LC3B-proximal autophagosome content in human U2OS cells after etoposide versus DMSO

U2OS osteosarcoma cells expressing APEX2-tagged LC3B were treated with etoposide or with DMSO as vehicle. Etoposide is a topoisomerase II poison that causes DNA double-strand breaks and is used here as a genotoxic trigger of autophagy. Both groups received bafilomycin A1 to block autophagosome clearance, and then peroxide-triggered biotinylation. Biotinylated proteins from an autophagosome-enriched, protease-protected fraction were captured on NeutrAvidin beads and compared between treatments.

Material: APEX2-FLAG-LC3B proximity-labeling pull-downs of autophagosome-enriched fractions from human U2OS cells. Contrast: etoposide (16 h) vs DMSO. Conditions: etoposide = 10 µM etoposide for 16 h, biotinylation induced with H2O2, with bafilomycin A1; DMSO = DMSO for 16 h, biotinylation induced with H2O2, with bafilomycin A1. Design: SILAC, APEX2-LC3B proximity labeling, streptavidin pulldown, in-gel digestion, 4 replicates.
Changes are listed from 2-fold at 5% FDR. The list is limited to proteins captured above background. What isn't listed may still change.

Of 364 proteins tested, none was higher and 4 lower in “etoposide” than in “DMSO”.

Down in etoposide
gene	protein name	fold change	same direction in
AXL	Tyrosine-protein kinase receptor UFO	2.7×	4/4
CTNNB1	Catenin beta-1	2.4×	4/4
DLG1	Disks large homolog 1	2.1×	4/4
CTNND1	Catenin delta-1	2.1×	4/4

Among the proteins that fall after DNA damage are cell-junction and plasma-membrane proteins: AXL, beta-catenin, delta-catenin and DLG1. These are also among the proteins most strongly labeled by LC3B-APEX2. A lower value may therefore reflect a shift in the overall composition of autophagosome cargo rather than a specific loss of these proteins.